## alanine transaminase (Gpt2) in Rattus norvegicus

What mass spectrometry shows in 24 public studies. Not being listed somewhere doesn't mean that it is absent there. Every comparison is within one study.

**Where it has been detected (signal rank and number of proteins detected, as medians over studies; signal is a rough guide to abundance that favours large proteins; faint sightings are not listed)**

  RCS cells; rank 750 of 3400 (1 study)
  prostate; rank 1000 of 3900 (1 study)
  INS-1 cells; rank 1300 of 5000 (1 study)
  liver; rank 1200 of 3700 (7 studies, 820 to 2200)
  submandibular gland; rank 1500 of 4700 (1 study)
  cortical neurons; rank 2000 of 4700 (1 study)
  skeletal muscle; rank 1700 of 3400 (1 study)
  R28 cells; rank 2000 of 4200 (1 study)
  testis; rank 2100 of 4400 (2 studies, 1900 to 2300)
  spinal cord; rank 2900 of 7100 (1 study)
  bone marrow mesenchymal stromal cells; rank 3200 of 7300 (1 study)
  heart primordium; rank 3200 of 7200 (1 study)
  frontal cortex; rank 3100 of 6700 (1 study)
  INS-1E cells; rank 4300 of 10000 (1 study)
  cardiomyocytes; rank 3200 of 5500 (1 study)
  hippocampus; rank 4800 of 8000 (3 studies, 3200 to 5200)

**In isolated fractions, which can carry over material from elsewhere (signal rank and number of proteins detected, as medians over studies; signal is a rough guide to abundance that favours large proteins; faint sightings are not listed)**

  INS-1E cells, membranes; rank 2700 of 9300 (1 study)

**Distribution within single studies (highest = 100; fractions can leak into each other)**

  fractions of INS-1E cells: membranes 100, whole 52, nucleus 20

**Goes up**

  membrane-enriched fraction of rat L6 myoblast cell line differentiated into myotubes | 1 day of differentiation vs undifferentiated myoblasts | 1.4-fold (n=3)
  membrane-enriched fraction of rat L6 myoblast cell line differentiated into myotubes | 7-day myotubes vs undifferentiated myoblasts | 1.5-fold (n=3)

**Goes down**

  liver of adult male Sprague-Dawley rats fed a standard diet | low-dose disulfiram vs control diet | 1.6-fold (n=8)
  liver of adult male Sprague-Dawley rats fed a standard diet | high-dose disulfiram vs control diet | 1.7-fold (n=8)

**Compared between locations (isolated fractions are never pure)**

  Rattus norvegicus | brain vs liver | quantified only in liver (n=3)
  Rattus norvegicus INS-1E cells | membrane fraction vs total lysate | 1.6-fold higher (n=3)
  Rattus norvegicus INS-1E cells | nucleus vs total lysate | 2.7-fold lower (n=3)
  Rattus norvegicus | kidney vs liver | quantified only in liver (n=3)
  Rattus norvegicus | leg muscle vs kidney | quantified only in leg muscle (n=4)
  Rattus norvegicus | testis vs kidney | quantified only in testis (n=4)
  Rattus norvegicus | testis vs liver | 1.6-fold lower (n=3)